Compounds identified in lime flesh (Citrus aurantiifolia)

The flesh of a lime fruit was extracted and analysed by liquid chromatography with tandem mass spectrometry as part of a broad survey of foods. Compounds were named by matching fragmentation spectra to public reference libraries, so the list is short and selective.

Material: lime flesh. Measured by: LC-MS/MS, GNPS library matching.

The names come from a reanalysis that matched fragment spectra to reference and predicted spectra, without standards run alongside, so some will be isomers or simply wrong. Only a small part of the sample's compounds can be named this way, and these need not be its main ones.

Citric acid; Citropten; Feruloylputrescine; Isopimpinellin; Tetrahydroharman-3-carboxylic acid; Tryptophan.

Citric acid, the coumarin citropten, the furanocoumarin isopimpinellin and feruloylputrescine are all typical of citrus fruit.